== Histone H2A (H2afv), Rattus norvegicus [D4AEC0] ==

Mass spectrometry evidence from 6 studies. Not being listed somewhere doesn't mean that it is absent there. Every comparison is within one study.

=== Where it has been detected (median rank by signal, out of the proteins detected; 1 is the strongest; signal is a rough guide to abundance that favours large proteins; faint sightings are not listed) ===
  liver microtissues: rank 460 of 880 (1 study)
  skin: rank 480 of 780 (1 study)
  heart: rank 1300 of 4400 (2 studies, 720 to 1800)
  neurointermediate lobe of pituitary: rank 1800 of 7000 (1 study)

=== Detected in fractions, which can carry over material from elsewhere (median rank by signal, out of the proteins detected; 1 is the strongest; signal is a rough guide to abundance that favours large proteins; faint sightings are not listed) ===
  L6 myoblasts, membranes: rank 310 of 6200 (1 study)

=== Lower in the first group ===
  3 days of differentiation vs undifferentiated myoblasts, in membrane-enriched fraction of rat L6 myoblast cell line differentiated into myotubes: 1.4x (n=3)